yegH – UPF0053 protein YegH in Escherichia coli [P76389]

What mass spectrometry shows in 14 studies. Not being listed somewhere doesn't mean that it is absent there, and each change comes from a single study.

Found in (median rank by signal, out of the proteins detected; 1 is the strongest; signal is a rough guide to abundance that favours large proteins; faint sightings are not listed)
• cultured cells | rank 1200 of 2300 (9 studies, middle half 1000 to 1600)

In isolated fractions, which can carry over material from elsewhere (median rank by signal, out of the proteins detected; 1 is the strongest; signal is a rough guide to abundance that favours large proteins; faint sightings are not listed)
• cultured cells, protein aggregates | rank 350 of 2400 (1 study)
• cultured cells, membrane vesicles, gradient fraction 4 | rank 370 of 2000 (1 study)
• cultured cells, membrane vesicles, gradient fraction 3 | rank 340 of 1600 (1 study)
• cultured cells, membrane vesicles, gradient fraction 5 | rank 420 of 2000 (1 study)
• cultured cells, membrane vesicles, gradient fraction 6 | rank 490 of 2000 (1 study)
• cultured cells, membranes | rank 550 of 2000 (1 study)

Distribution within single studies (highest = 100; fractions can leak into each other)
• fractions of cultured cells: membrane vesicles, gradient fraction 4 100, membrane vesicles, gradient fraction 3 92, membrane vesicles, gradient fraction 5 82, membrane vesicles, gradient fraction 2 64, down to membrane vesicles 33
• fractions of cultured cells: Tris/Triton X-100-soluble fraction 100

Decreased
• aerobic vs anaerobic growth, wild type — Escherichia coli K-12 MG1655 cells grown in MOPS glucose minimal medium — 1.5x (n=3)
• hfq deletion vs wild type — Escherichia coli K-12 MG1655 cells grown in Gutnick minimal medium and nitrogen-starved for 24 h — 1.4x (n=3)
• glucose plus casamino acids vs glucose only, wild type — Escherichia coli BW25113 cells grown in M9 minimal medium — 1.6x (n=3)

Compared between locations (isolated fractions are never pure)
• Tris/Triton X-100-soluble fraction vs Tris-soluble fraction — Escherichia coli K-12 MG1655 cells grown in LB to early stationary phase — quantified only in Triton-soluble (n=3)